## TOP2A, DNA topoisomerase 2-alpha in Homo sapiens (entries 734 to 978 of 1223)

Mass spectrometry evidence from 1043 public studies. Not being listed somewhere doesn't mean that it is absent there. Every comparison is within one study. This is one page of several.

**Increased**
actinomycin D (18 h) vs untreated, in human MDA-MB-231 breast cancer cells: 1.6× (n=5)
CX-5461 (18 h) vs untreated, in human MDA-MB-231 breast cancer cells: 2.2× (n=5)
BMH-21 (18 h) vs untreated, in human MDA-MB-231 breast cancer cells: 1.6× (n=5)
TR-57 (150 nM, 48 h) vs DMSO vehicle, in human MDA-MB-231 triple-negative breast cancer cells: 2.2× (n=11)
MDA-MB-231 triple-negative breast cancer cells vs non-tumorigenic MCF-10A cells, in human MDA-MB-231 breast cancer cells vs human MCF-10A breast epithelial cells: 2.2× (n=9)
talazoparib (50 nM, 48 h) vs DMSO, in human MEL202 uveal melanoma cells with SF3B1 R625G mutation: 2.1× (n=3)
0.5 µM decitabine vs untreated, in human MOLM-13 acute myeloid leukemia cells: 1.6× (n=4)
wild-type COX4I1 cDNA vs empty vector, in mitochondria isolated from COX4I1-knockout human MOLM-13 leukemia cells: 1.3× (n=3)
wheldone (1 µM, 24 h) vs DMSO, in human OV231 ovarian cancer cells: 1.9× (n=3)
wheldone (1 µM, 24 h) vs DMSO, in human OVCAR3 ovarian cancer cells: 1.8× (n=3)
500 nM brequinar (7 days) vs DMSO, in human PaTu-8902 pancreatic cancer cells: 2.1× (n=3)
5 uM brequinar (7 days) vs DMSO, in human PaTu-8902 pancreatic cancer cells: 2.1× (n=3)
fragile X syndrome vs control, in neurons differentiated from human pluripotent stem cells: 2.1× (n=4)
48 h after enzymatic dissociation vs undissociated monolayer, in human induced pluripotent stem cell-derived retinal pigment epithelium monolayers: 4.3× (n=3)
palbociclib alone (enlarged) vs palbociclib plus Torin1 for 6 days, in human RPE1 cells arrested in G1 with palbociclib: 14× (n=3)
enlarged cells vs contact-inhibited cells, both in palbociclib for 6 days, in human RPE1 cells arrested in G1 with palbociclib: 7.1× (n=3)
KSFM vs MEM culture medium in RWPE-1 cells, in human RWPE-1 benign prostate epithelial cells: 2.6× (n=3)
retinoic acid in 10% FBS for 6 days vs undifferentiated, in human SH-SY5Y neuroblastoma cells: 1.9× (n=3)
retinoic acid in 3% FBS for 6 days vs undifferentiated, in human SH-SY5Y neuroblastoma cells: 1.6× (n=3)
500 nM decitabine vs untreated, in human SKOV3-IP1 ovarian cancer cells: 1.6× (n=3)
MZ1-resistant vs parental, in human SUM159 breast cancer cells: 1.7× (n=4)
oxaliplatin vs untreated, both with scramble siRNA, in human SW620 colorectal cancer cells: 2× (n=3)
oxaliplatin vs untreated, both with OGT knockdown, in human SW620 colorectal cancer cells: 2.4× (n=3)
chronic vs acute stimulation at day 6, in in vitro stimulated primary human T cells: 3.6× (n=3)
chronic vs acute stimulation at day 8, in in vitro stimulated primary human T cells: 2.1× (n=3)
hypospermatogenesis vs obstructive azoospermia with normal spermatogenesis, in formalin-fixed paraffin-embedded testis biopsies from men with azoospermia: 2.6× (n=9)
Sertoli cell only syndrome vs obstructive azoospermia with normal spermatogenesis, in formalin-fixed paraffin-embedded testis biopsies from men with azoospermia: 3.4× (n=9)
DYRK1A inhibitor SM13797 (24 h) vs DMSO, in human THP-1 cells: 1.3× (n=3)
DON vs untreated, in human U1 promonocytic cells latently infected with HIV-1: 1.7× (n=3)
DON plus prostratin vs untreated, in human U1 promonocytic cells latently infected with HIV-1: 1.6× (n=3)
10 µM ALGERNON (72 h) vs untreated, in human U251 glioblastoma cells: 2× (n=3)
DYRK1A knockdown (doxycycline 72 h) vs same cells without doxycycline, in human U251 glioblastoma cells carrying doxycycline-inducible shRNA: 1.6× (n=3)
temozolomide for 3 days vs untreated, in human U251 glioblastoma cells under continuous temozolomide treatment: 1.7× (n=5)
temozolomide for 6 days vs untreated, in human U251 glioblastoma cells under continuous temozolomide treatment: 2.2× (n=5)
CPSF6 knockdown vs non-silencing control, both at 32 °C, in human U-2 OS osteosarcoma cells: 2.5× (n=4)
32 °C vs 37 °C in CPSF6 knockdown cells, in human U-2 OS osteosarcoma cells: 2.4× (n=4)
TNF plus Smac mimetic plus IDN-6556 (7 h) vs untreated, in culture supernatant of human U937 cells: 3.4× (n=4)
DON vs untreated, in human U937 promonocytic cells: 1.7× (n=3)
DON plus prostratin vs untreated, in human U937 promonocytic cells: 1.7× (n=3)

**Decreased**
6 Gy irradiation (48 h) vs untreated, in PBRM1 knockout cells, in human 1BR3-hTERT immortalized fibroblasts: 1.7× (n=2)
PeS-9 (4 µM, 48 h) vs DMSO vehicle, in human 22Rv1 prostate cancer cells: 1.9× (n=3)
6-thioguanine vs untreated, in parental cells, in human A375 melanoma cells: quantified only in parental untreated (n=3, technical repeats)
gemcitabine plus JNK-IN-8 vs gemcitabine alone, in human A375 melanoma cells: 1.8× (n=3)
vemurafenib (24 h) vs untreated, in human A375 melanoma cells: 2.9× (n=3)
gefitinib (48 h) vs untreated, both with control siRNA, in human A431 epidermoid carcinoma cells: 1.6× (n=3)
PR8 wild-type influenza A virus infection vs mock, in human A549 cells: 1.5× (n=6)
PR8 virus with NS1 F103/M106 infection vs mock, in human A549 cells: 1.7× (n=6)
RTCB knockout vs non-targeting control, both pre-treated with interferon alpha, in human A549 lung adenocarcinoma cells pre-treated with interferon alpha: 2× (n=4)
bleomycin (60 ug/mL, 72 h) vs DMSO control, in human A549 lung adenocarcinoma cells: 7.3× (n=5)
dexamethasone (1 µM, 48 h) vs untreated, in human A549 lung adenocarcinoma cells: 3.6× (n=4)
cisplatin vs dimethylformamide vehicle, in human A549 lung carcinoma cells: 1.8× (n=5)
4 Gy ionizing radiation vs unirradiated, both control siRNA, in human A549 lung carcinoma cells: 2.1× (n=3)
4 Gy ionizing radiation vs unirradiated, both PRDX6 knockdown, in human A549 lung carcinoma cells: 2.5× (n=3)
tubercidin vs DMSO, SARS-CoV infected, in human A549-ACE2 cells: 2× (n=4)
tubercidin vs DMSO, SARS-CoV-2 infected, in human A549-ACE2 cells: 2.1× (n=4)
SARS-CoV-2 infection (24 h) vs uninfected, in human A549-ACE2 cells: 1.3× (n=2)
doxycycline-induced EWSR1-FLI1 knockdown vs untreated, in human A673 Ewing sarcoma cells with doxycycline-inducible EWSR1-FLI1 shRNA: 2.6× (n=3)
LPS (24 h) vs untreated, in differentiated polarized monolayers of human ARPE-19 cells: 2× (n=3)
DPI vs untreated, in human BE(2)-C MYCN-amplified neuroblastoma cells: 1.6× (n=3)
COVID-19 patients vs healthy controls, in high-abundance-protein-depleted serum from adult humans: 1.3× (n=7)
paraquat (100 µM, 24 h) vs untreated, in primary human brain microvascular endothelial cells: 2.7× (n=3)
RS-35d (20 µM, 24 h) vs DMSO vehicle, in human BxPC-3 pancreatic ductal adenocarcinoma cells: 3.9× (n=3)
TNFa-mix vs untreated, in human Caco-2 cells: 1.7× (n=6)
SARS-CoV-2 infection (24 h) vs mock, in human Calu-3 cells: 1.4× (n=3)
hESC-macrophage engraftment vs no macrophages, day 3, in engineered cardiac microtissues from human embryonic stem cell-derived cardiomyocytes and fibroblasts: 1.7× (n=7)
tazemetostat vs DMSO, wild-type HIV-1 infection, in human CD4+ T cells infected in vitro with wild-type HIV-1: 1.9× (n=6)
day 43 vs day 0 of differentiation, in human cerebral organoids derived from stem cells: 1.8× (n=4)
day 70 vs day 0 of differentiation, in human cerebral organoids derived from stem cells: 2.4× (n=4)
day 120 vs day 0 of differentiation, in human cerebral organoids derived from stem cells: 2.5× (n=4)
doxycycline-induced EWSR1-FLI1 knockdown vs untreated, in human CHLA-10 Ewing sarcoma cells with doxycycline-inducible EWSR1-FLI1 shRNA: 1.7× (n=3)
1 µM Compound X (18 h) vs DMSO vehicle, in primary human intrahepatic cholangiocytes grown in culture: 1.8× (n=3)
3 µM Compound X (18 h) vs DMSO vehicle, in primary human intrahepatic cholangiocytes grown in culture: 2.2× (n=3)
differentiated cells vs stem cells, in differentiated epithelial cells of human colon organoids grown in vitro vs stem cells of human colon organoids grown in vitro: 2.5× (n=3)
cortical organoids (IDMA medium) vs undifferentiated iPSCs, in 10-week cortical organoids differentiated from human induced pluripotent stem cells vs human induced pluripotent stem cells (UCLiOO017-A-1 line): 75× (n=3)
cortical organoids (BrainPhys medium) vs undifferentiated iPSCs, in 10-week cortical organoids differentiated from human induced pluripotent stem cells vs human induced pluripotent stem cells (UCLiOO017-A-1 line): 100× (n=3)
Plasmax vs DMEM culture medium, in human CRL-1620 brain cancer cells: quantified only in DMEM (n=3)
everolimus vs DMSO, in CT5-3hTERT cancer-associated fibroblast spheroids: 5.6× (n=3)
luminespib vs DMSO, in CT5-3hTERT cancer-associated fibroblast spheroids: 4.4× (n=3)
omipalisib vs DMSO, in CT5-3hTERT cancer-associated fibroblast spheroids: 3.9× (n=3)
p53 and p62 double knockdown vs control shRNA, in cultured human cancer cells carrying mutant p53 R273H: 1.5× (n=2)
covalent PIN1 inhibitor CL71 vs DMSO, in cultured human cells: 1.4× (n=2)
Torin vs DMSO, in cultured human cells (FamB set): 1.5× (n=4)
FBL knockdown vs scrambled control, 96 h, in cultured human cells: 1.4× (n=3)
STM METTL3 inhibitor vs DMSO, in cultured human cells: 1.3× (n=4)
conversion into adipocyte-like cells vs non-converted fibroblasts, in normal human dermal fibroblasts cultured in vitro: quantified only in Fibroblasts (n=6)
14 days of differentiation (PBS) vs undifferentiated, in human neural stem cells differentiated in culture for 14 days vs human neural stem cells in culture: 2.5× (n=3)
3D bioreactor vs 2D plate culture, exomeres, in conditioned medium of human DiFi colorectal cancer cells: quantified only in Exomere 2D (n=3)
menadione vs untreated, in human DU145 prostate cancer cells: 1.7× (n=4)
embryoid bodies vs iPSCs, in embryoid bodies differentiated from human hi12 iPSCs vs human hi12 induced pluripotent stem cells: 1.4× (n=3)
embryoid body differentiation vs undifferentiated stem cells, in embryoid bodies differentiated from human H9 embryonic stem cells vs human H9 embryonic stem cells: 1.8× (n=3)
embryoid body differentiation vs undifferentiated stem cells, in embryoid bodies differentiated from human HS980 embryonic stem cells vs human HS980 embryonic stem cells: 2.6× (n=3)
orthochromatic stage vs polychromatophilic stage, in FACS-sorted erythroid cells from in vitro differentiation of human CD34+ hematopoietic stem and progenitor cells: 1.8× (n=4)
doxycycline-induced EWSR1-FLI1 knockdown vs untreated, in human EW-1 Ewing sarcoma cells with doxycycline-inducible EWSR1-FLI1 shRNA: 2.1× (n=3)
doxycycline-induced EWSR1-FLI1 knockdown vs untreated, in human EW-7 Ewing sarcoma cells with doxycycline-inducible EWSR1-FLI1 shRNA: 2.2× (n=3)
5 µM DDI199 (48 h) vs untreated, in patient-derived GNS166 glioma stem cells: 3.6× (n=3)
5 µM FRB44 vs untreated, in patient-derived GNS166 glioma stem cells cultured as adherent neural stem cell cultures: 2.3× (n=4)
5 µM FRB56 vs untreated, in patient-derived GNS166 glioma stem cells cultured as adherent neural stem cell cultures: 2.7× (n=4)
TM9SF2 knockdown vs non-targeting shRNA control, in human H460 lung cancer cells: 1.6× (n=3)
USP18 knockout vs wild type, both treated with IFN, in human HAP1 cells: 2.4× (n=3)
IFNα2a vs untreated, in USP18 knockout, in human HAP1 cells: 2.4× (n=3)
gefitinib-resistant HCC827/GR vs parental HCC827, in human HCC827 lung adenocarcinoma cells: 7.1× (n=3)
miR-195-5p mimic vs negative control mimic, in human HCT116 colorectal cancer cells: 2.1× (n=3)
miR-497-5p mimic vs negative control mimic, in human HCT116 colorectal cancer cells: 2.2× (n=3)
CB039 (24 h) vs DMSO, in human HCT-116 colon cancer cells: 1.9× (n=4)
auxin-induced UPF1 depletion (24 h) vs DMSO, in human HCT116 cells with auxin-inducible degron-tagged UPF1: 1.6× (n=4)
indisulam (24 h) vs DMSO, in human HCT116 cells: 1.6× (n=6)
Httex1 72Q vs Httex1 16Q, in urea-soluble insoluble fraction of human HEK293 cells transfected with huntingtin exon 1 constructs: 1.8× (n=3)
AOX expression in COX6B1 knockout vs COX6B1 knockout, in human HEK293 cells: 1.5× (n=3)
ATPAF1, ATPAF2 and FMC1 triple knockout vs wild type, in mitoplasts from human HEK293 cells: 1.7× (n=2)
TSPAN2 overexpression vs CD63 overexpression, in extracellular vesicles from human HEK-293T cells: 2× (n=3)
cysteine-free medium vs complete medium (24 h), in human HEK293T cells: 2.1× (n=4)
LYSET knockout vs wild type, in lysosomes purified from human HEK293T cells: 1.9× (n=3)
day 12 of hepatogenic differentiation vs day 0 undifferentiated, in human induced pluripotent stem cells undergoing hepatogenic differentiation: 36× (n=4)
simvastatin (25 µM, 48 h) vs vehicle control, in human HepG2 cells: quantified only in control (n=3, technical repeats)
HK83 Δhcp vs wild-type HK83, both with A. actinomycetemcomitans JP2, in immortalized human gingival keratinocyte HGEK-16 cells: 1.7× (n=6)
HK83 Δtle5 Δglh vs wild-type HK83, both with A. actinomycetemcomitans JP2, in immortalized human gingival keratinocyte HGEK-16 cells: 2× (n=6)
CD44 siRNA knockdown vs control, in human Hs578T breast cancer cells: 1.9× (n=3)
miR-940 overexpression vs control pre-miR transfection, in human HT-1080 fibrosarcoma cells: 4.7× (n=4)
RSL3 vs vehicle (DMSO), in human HT-1080 fibrosarcoma cells: 1.5× (n=3)
PHD2 and GSTP1 double knockout vs control, in human HT29 colorectal cancer cells: 2.2× (n=3)
ionizing radiation-induced senescence vs proliferating cells, in human hTERT RPE-1 retinal pigment epithelial cells: 6× (n=4)
hypoxia (24 h) vs normoxia, both vehicle control, in human HUVEC-CS endothelial cells cultured in SILAC medium: 2.1× (n=3)
day 7 vs day 0 of differentiation, in human imBMEP-A immortalized bone marrow erythroid progenitor cells: 6.5× (n=8)
replicative senescent vs proliferative, in NP-40-insoluble fraction of human IMR90 lung fibroblasts: 2.3× (n=4)
replicative senescent vs proliferative, both ATP-supplemented, in NP-40-insoluble fraction of human IMR90 lung fibroblasts: 2.3× (n=4)
replicative senescent vs proliferative, in NP-40-soluble fraction of human IMR90 lung fibroblasts: 3.2× (n=4)
replicative senescent vs proliferative, both ATP-supplemented, in NP-40-soluble fraction of human IMR90 lung fibroblasts: 2.2× (n=4)
replicative senescent vs proliferative, in total lysate of human IMR90 lung fibroblasts: 2.2× (n=4)
Inflachromene (5 days) vs untreated, in proliferative early-passage human IMR90 lung fibroblasts: 19× (n=3)
serum starvation (0.01% FBS, 1 day) vs complete medium, in proliferative early-passage human IMR90 lung fibroblasts: 8.1× (n=3)
hydrogen peroxide (2 h, lysed 24 h later) vs untreated, in proliferative early-passage human IMR90 lung fibroblasts: 2.6× (n=3)
replicative senescence vs proliferative cells, in human IMR90 lung fibroblasts: 2× (n=4)
induced hepatocytes vs iPSCs, both control, in induced hepatocytes differentiated from human iPSCs in culture vs human induced pluripotent stem cells: quantified only in iPSC control (n=5)
Ngn2-induced neurons (18 days) vs hiPSCs, in human hiPSC-derived Ngn2-induced neurons vs human hiPSCs: 6.6× (n=2)
day 1 vs day 0 of neuronal differentiation, in H9 human embryonic stem cells differentiating into induced neurons by NGN2 induction: 1.7× (n=2)
day 2 vs day 0 of neuronal differentiation, in H9 human embryonic stem cells differentiating into induced neurons by NGN2 induction: 3.1× (n=2)
day 4 vs day 0 of neuronal differentiation, in H9 human embryonic stem cells differentiating into induced neurons by NGN2 induction: 8× (n=2)
day 6 vs day 0 of neuronal differentiation, in H9 human embryonic stem cells differentiating into induced neurons by NGN2 induction: 8.5× (n=2); this study has 3 more such comparisons
day 7 of neuronal induction vs undifferentiated iPSCs, in human iPSC-derived cells carrying doxycycline-inducible NGN2, cultured feeder-free: 21× (n=3)
day 14 of neuronal induction vs undifferentiated iPSCs, in human iPSC-derived cells carrying doxycycline-inducible NGN2, cultured feeder-free: 8.7× (n=3)
day 60 vs day 5 of maturation, wild type, in human iPSC-derived cardiomyocytes: 5.5× (n=3)
day 60 vs day 5 of maturation, cTnC D65A mutant, in human iPSC-derived cardiomyocytes: 4× (n=3)
iPSC-derived endothelial cells (day 21) vs undifferentiated iPSCs, in human iPSC-derived endothelial cells vs human induced pluripotent stem cells: 61× (n=3)
day 17 of differentiation vs day 0, in human induced pluripotent stem cells differentiated into keratinocytes in culture: 4.3× (n=5)
1000 nM PTN vs untreated, in human iPSC-derived microglia-like cells: 1.7× (n=4)
day 3 of neuronal differentiation vs undifferentiated iPSCs, in human KOLF2.1J iPSCs differentiated into neurons in culture: 1.5× (n=5)
day 7 of neuronal differentiation vs undifferentiated iPSCs, in human KOLF2.1J iPSCs differentiated into neurons in culture: 8.8× (n=5)
day 10 of neuronal differentiation vs undifferentiated iPSCs, in human KOLF2.1J iPSCs differentiated into neurons in culture: 15× (n=5)
day 14 of neuronal differentiation vs undifferentiated iPSCs, in human KOLF2.1J iPSCs differentiated into neurons in culture: 18× (n=5); this study has 2 more such comparisons
day 3 vs day 0 of doxycycline-induced NGN3 differentiation, in human NGN3-inducible iPSC-derived neurons (NGN3m line) differentiated in culture: 1.8× (n=3)
day 5 vs day 0 of doxycycline-induced NGN3 differentiation, in human NGN3-inducible iPSC-derived neurons (NGN3m line) differentiated in culture: 3.5× (n=3)
day 5 vs day 3 of doxycycline-induced NGN3 differentiation, in human NGN3-inducible iPSC-derived neurons (NGN3m line) differentiated in culture: 2× (n=3)
day 4 of differentiation vs day 0 iPSCs, in human Ff-I01 iPSCs differentiated into hepatocyte-like cells in 2D culture: 3.7× (n=2)
day 7 of differentiation vs day 0 iPSCs, in human Ff-I01 iPSCs differentiated into hepatocyte-like cells in 2D culture: 2.7× (n=3)
day 9 of differentiation vs day 0 iPSCs, in human Ff-I01 iPSCs differentiated into hepatocyte-like cells in 2D culture: 2.2× (n=3)
day 11 of differentiation vs day 0 iPSCs, in human Ff-I01 iPSCs differentiated into hepatocyte-like cells in 2D culture: 3.5× (n=3); this study has 3 more such comparisons
basal-out suspension culture vs Matrigel culture, both in differentiation medium for 6 days, in human jejunal enteroids derived from adult stem cells: 3.3× (n=4)
apical-out suspension culture vs Matrigel culture, both in differentiation medium for 6 days, in human jejunal enteroids derived from adult stem cells: 36× (n=4)
CTL019 CAR-T cells (3 days) vs no CAR-T cells, non-targeting control, in human JeKo-1 mantle cell lymphoma cells with CRISPR activation: 1.6× (n=3)
pitavastatin (24 h) vs DMSO, in BRAF-inhibitor resistant cells, in human K029A melanoma cells: 2× (n=3)
pitavastatin (24 h) vs DMSO, in LacZ-expressing cells, in chronically BRAF-inhibitor adapted human K029A melanoma cells: 1.7× (n=3)
PMA vs untreated, in SNORD127-inactivated cells, in human K562 cells with SNORD127 gene inactivated: 2.1× (n=3)
PMA vs untreated, in SNORD98-inactivated cells, in human K562 cells with SNORD98 gene inactivated: 2× (n=4)
PMA vs untreated, in SNORD91A-inactivated cells, in human K562 cells with SNORD91A gene inactivated: 2.9× (n=4)
heat shock (0 h recovery) vs mock shock, in NP-40-soluble proteins of human K562 cells: 1.5× (n=3)
heat shock (3 h recovery) vs mock shock, in NP-40-soluble proteins of human K562 cells: 1.4× (n=3)
MYLIP knockdown vs non-targeting control, in lysosomes isolated by Lyso-IP from human K562 CRISPRi cells (total lysosomal extract): 1.9× (n=3)
ATP6V1E1 knockdown vs non-targeting control, in lysosomes isolated by Lyso-IP from human K562 CRISPRi cells (total lysosomal extract): 4.6× (n=3)
imatinib vs untreated in K562, in human K562 chronic myeloid leukemia cells and their imatinib-resistant derivative ImR: 1.5× (n=4)
50 µM forskolin (24 h) vs ethanol solvent control, in human KGN granulosa tumor cells: 2.3× (n=3)
TGF-β for 48 h (samples labelled tgfb_1ug) vs untreated, in primary human kidney proximal tubular epithelial cells (hTECs) expanded in culture: 1.4× (n=3)
TGF-β for 48 h (samples labelled tgfb_2ug) vs untreated, in primary human kidney proximal tubular epithelial cells (hTECs) expanded in culture: 1.3× (n=3)
differentiation day 1 (24 h) vs proliferating myoblasts (day -1), in immortalized human KM155C25 skeletal muscle satellite cells: 2.1× (n=3)
differentiation day 2 (48 h) vs proliferating myoblasts (day -1), in immortalized human KM155C25 skeletal muscle satellite cells: 4.6× (n=3)
differentiation day 3 (72 h) vs proliferating myoblasts (day -1), in immortalized human KM155C25 skeletal muscle satellite cells: 4.6× (n=3)
differentiation day 4 (96 h) vs proliferating myoblasts (day -1), in immortalized human KM155C25 skeletal muscle satellite cells: 4.4× (n=3)
LNCaP prostate cancer cells vs benign RWPE-1 cells, both in MEM, in human LNCaP prostate cancer cells vs human RWPE-1 benign prostate epithelial cells: 2.3× (n=3)
10 nM R1881 vs ethanol vehicle, in human LNCaP cells grown in charcoal-stripped serum medium: 6.4× (n=3)
compound T (48 h) vs DMSO, in human LNCaP cells: 1.8× (n=3)
day 15 of differentiation vs day 0, wild type, in human LUHMES cells differentiated towards neurons in culture: 8× (n=3)
ovariectomy with vehicle vs intact mice with vehicle, in MM134 human lobular carcinoma cell xenograft tumours grown intraductally in mouse mammary glands: 2.2× (n=5)
TGF-β1 (10 days) vs untreated, in human MCF10A cells: 1.3× (n=2)
FGF2 (24 h) vs control, in human MCF-7 breast cancer cells: 2.5× (n=3)
FGF4 (24 h) vs control, in human MCF-7 breast cancer cells: 2× (n=3)
STARD7 shRNA knockdown vs control shRNA, in human MCF7 breast cancer cells: 5.3× (n=3)
IFNγ (250 U/ml, 48 h) vs untreated, in human MD55A3 melanoma cells: 3.9× (n=2)
CD44 siRNA knockdown vs control, in human MDA-MB-231 breast cancer cells: 1.3× (n=3)
palbociclib (7 days) vs DMSO, in serum-containing medium, in human MDA-MB-231 breast cancer cells: 5.9× (n=2)
palbociclib (7 days) vs DMSO, serum-free medium for the last 24 h, in human MDA-MB-231 breast cancer cells: 5.2× (n=3)
day 2 vs day 0 of adipogenic induction, no inhibitor, in human mesenchymal stem cells during induced adipogenic differentiation: 3.3× (n=3)
doxycycline-induced EWSR1-FLI1 knockdown vs untreated, in human MHH-ES-1 Ewing sarcoma cells with doxycycline-inducible EWSR1-FLI1 shRNA: 2.4× (n=3)
JPH203 vs untreated, in human MIA PaCa-2 pancreatic cancer cells: 1.5× (n=3)
palbociclib (24 h) vs DMSO, in human MM.1S multiple myeloma cells: 2.1× (n=2)
YKL-06-102 (24 h) vs DMSO, in human MM.1S multiple myeloma cells: 1.8× (n=2)
PMA (96 h) vs untreated, in human MO3.13 oligodendroglial cell line: 1.7× (n=3)
PMA vs untreated, in human MO3.13 oligodendroglial cell line: 2.1× (n=3)
100 nM crenolanib vs DMSO control, in human MOLM-14 acute myeloid leukemia cells: 1.8× (n=3)
crenolanib plus HPI-1 combination vs DMSO control, in human MOLM-14 acute myeloid leukemia cells: 2.3× (n=3)
differentiation time point 10 vs time point 1, in human iPSC-derived patterned motor neurons: 3.7× (n=2)
ALKAL2 with lorlatinib vs ALKAL2 alone, 24 h, in human NB1 neuroblastoma cells: 1.4× (n=2)
IFN-γ (48 h) vs no IFN-γ, both with negative control siRNA, in human NCI-H1944 lung adenocarcinoma cells: 1.3× (n=3)
IFN-γ (24 h) vs no IFN-γ, both with PTP4A1 siRNA, in human NCI-H1944 lung adenocarcinoma cells: 1.6× (n=3)
IFN-γ (48 h) vs no IFN-γ, both with PTP4A1 siRNA, in human NCI-H1944 lung adenocarcinoma cells: 1.8× (n=3)
TGF-beta (24 h) vs unstimulated, in human NCI-H1975 lung carcinoma cells: 13× (n=3)
ONECUT2 induction with doxycycline vs uninduced, in human NCI-H510 small cell lung cancer cells with doxycycline-inducible ONECUT2: 1.6× (n=4)
neural progenitor cells vs pluripotent stem cells, in neural progenitor cells differentiated from human induced pluripotent stem cells vs human induced pluripotent stem cells: 2.9× (n=6)
day 21 neural stem cells vs day 0 iPSCs, in 3D neural stem cell spheroids derived from human SBAD2 iPSCs by neural induction vs human SBAD2 induced pluripotent stem cells: 1.9× (n=5)
DOT1L inhibitor plus EZH2 inhibitor vs DMSO, in human OCI-Ly18 diffuse large B cell lymphoma cells: 1.8× (n=4)
doxycycline-induced CDS2 knockout vs DMSO vehicle, in human OMM2.5 uveal melanoma cells expressing Cas9 with a doxycycline-inducible CDS2 sgRNA: 3.3× (n=3)
BCL2 inhibitor (72 h) vs DMSO, in human high-grade serous ovarian cancer cells: 4× (n=3)
MEK inhibitor (72 h) vs DMSO, in human high-grade serous ovarian cancer cells: 2.5× (n=3)
RMC-7977 (24 h) vs DMSO, in human PANC-1 pancreatic cancer cells: 2.1× (n=3)
RMC-7977 (168 h) vs DMSO, in human PANC-1 pancreatic cancer cells: 2.9× (n=3)
day 59 duct-like organoids vs day 13 pancreatic progenitors, in pancreatic cells differentiated in vitro from human embryonic stem cell line HUES8: 2× (n=3)
β-boswellic acid (50 µM, 48 h) vs untreated, in human PC-3 prostate cancer cells: 4.2× (n=3)
late-stage vs early-stage model, in bioprinted 3D vascularized placenta barrier tissue models made from primary human trophoblasts and stroma cells: 3.6× (n=3)
castration-resistant VCaP-CR vs hormone-naive VCaP tumours, in orthotopic tumours from human VCaP prostate cancer cells grown in the prostate of male nude mice: 2.2× (n=3)
ZNF217 knockout vs wild type, in human RC-K8 lymphoma cell clones: 1.8× (n=4)
day 3 vs day 0 of neuronal induction, 2D culture, in human ReNcell neural stem cells differentiated into neurons: 8.7× (n=2)
day 8 vs day 0 of neuronal induction, 2D culture, in human ReNcell neural stem cells differentiated into neurons: 7.8× (n=2)
day 18 vs day 0 of neuronal induction, 2D culture, in human ReNcell neural stem cells differentiated into neurons: 3.4× (n=2)
day 3 vs day 0 of neuronal induction, 3D culture, in human ReNcell neural stem cells differentiated into neurons: 4× (n=2); this study has 2 more such comparisons
palbociclib 6 days vs 2 days, in human RPE1 cells arrested in G1 with palbociclib: 1.6× (n=3)
differentiated vs undifferentiated, wild type, in human SH-SY5Y neuroblastoma cells: 1.7× (n=3)
FT671 vs DMSO, undifferentiated, in human SH-SY5Y neuroblastoma cells: 1.9× (n=3)
ST8Sia2 siRNA silencing vs transfection reagent alone, both infected with T. cruzi, in human SH-SY5Y neuroblastoma cells infected with Trypanosoma cruzi: 1.7× (n=3)
differentiation for 10 days vs undifferentiated, wild type, in human SH-SY5Y neuroblastoma cells: 22× (n=3)
10-fold excess cysteine vs complete medium (24 h), in human SKBR3 cells: 2.4× (n=3)
3D culture vs 2D culture, in human SK-HEP-1 hepatocellular carcinoma cells: 2.2× (n=4)
PIK3R2 siRNA vs nonspecific siRNA, in human SKOV3 ovarian cancer cells: 1.8× (n=3)
4 days vs 0 min of differentiation, in human pluripotent stem cells differentiating into cerebral organoids: 1.3× (n=4)
8 days vs 0 min of differentiation, in human pluripotent stem cells differentiating into cerebral organoids: 1.5× (n=4)
acidic pH 6.4 vs pH 7.4, both in hypoxia, in human SW1222 colorectal cancer cells: 1.6× (n=3)
SW620 vs SW480 cells, in human SW620 colorectal adenocarcinoma cells vs human SW480 colorectal adenocarcinoma cells: 1.4× (n=3)
day 60 vs day 40, in intact dorsal forebrain-enriched telencephalic organoids grown from human H9 embryonic stem cells: 1.4× (n=3)
day 90 vs day 60, in intact dorsal forebrain-enriched telencephalic organoids grown from human H9 embryonic stem cells: 1.4× (n=3)
PMA (24 h) vs untreated, in CAPN2 knockout cells, in human CAPN2-knockout THP-1 cells: 2.2× (n=4)
PMA-differentiated M0 macrophages vs undifferentiated THP-1 monocytes, in PMA-differentiated human THP-1 macrophages vs human THP-1 cells: 5.2× (n=3)
Nutlin-3a (24 h) vs DMSO, in parental cells, in human U2OS osteosarcoma cells: 3.1× (n=10)
Nutlin-3a (24 h) vs DMSO, in RFX7 knock-out cells, in human U2OS osteosarcoma cells: 3.7× (n=10)
TBXT-inhibiting DARPin D4 vs control DARPin E3_5, both with non-targeting sgRNA, in human UM-Chor1 chordoma cells expressing Cas9: 2.3× (n=3)
TBXT-inhibiting DARPin D4 vs control DARPin E3_5, both with IGFBP3 knockout, in human UM-Chor1 chordoma cells expressing Cas9: 2.9× (n=3)
100 mM ethanol for 48 h vs untreated, in human VL-17A cells (HepG2 derivative overexpressing alcohol dehydrogenase and CYP2E1): 1.6× (n=5)
TA shRNA knockdown vs no knockdown, both with doxycycline for 9 days, in human WaGa Merkel cell carcinoma cells: 32× (n=3)
etoposide-resistant WERI-ETOR vs parental WERI-RB1, in human WERI-RB1 retinoblastoma cells: 4.8× (n=5)